CAPZB – F-actin-capping protein subunit beta, Salmo salar

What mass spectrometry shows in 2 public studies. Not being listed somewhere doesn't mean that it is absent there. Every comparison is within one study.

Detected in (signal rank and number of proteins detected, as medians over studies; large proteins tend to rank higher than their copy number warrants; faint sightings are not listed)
  skin mucus — no. 190 of 860 (1 study)
  pituitary gland — no. 1300 of 9400 (1 study)
  telencephalon — no. 1400 of 9700 (1 study)
  medulla oblongata — no. 1400 of 9100 (1 study)
  cerebellum — no. 1400 of 9300 (1 study)
  optic tectum — no. 1500 of 9400 (1 study)